## At1g03900, Uncharacterized protein At1g03900 in Arabidopsis thaliana

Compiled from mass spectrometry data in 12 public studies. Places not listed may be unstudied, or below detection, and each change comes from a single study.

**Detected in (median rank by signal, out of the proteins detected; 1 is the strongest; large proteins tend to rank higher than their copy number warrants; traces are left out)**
  seedling — #2600 of 5800 (7 studies, 1200 to 3700)
  leaf epidermis (Arabidopsis thaliana with Fusarium graminearum) — #2300 of 3600 (1 study)
  root — #2600 of 4700 (2 studies, 2300 to 2900)
  whole plant — #5300 of 8400 (2 studies, 3800 to 6700)

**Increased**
  Arabidopsis thaliana Col-0 plants | nitrogen starvation vs control with nitrogen | 2.4x (n=4)
  Arabidopsis thaliana plants | carbon starvation vs control with carbon, in atg5 knockout | 3.6x (n=4)
  Arabidopsis thaliana plants | nitrogen starvation vs control with nitrogen, in atg5 knockout | 4.8x (n=4)

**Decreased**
  Arabidopsis thaliana plants | carbon starvation vs control with carbon, in atg7 knockout | 1.6x (n=4)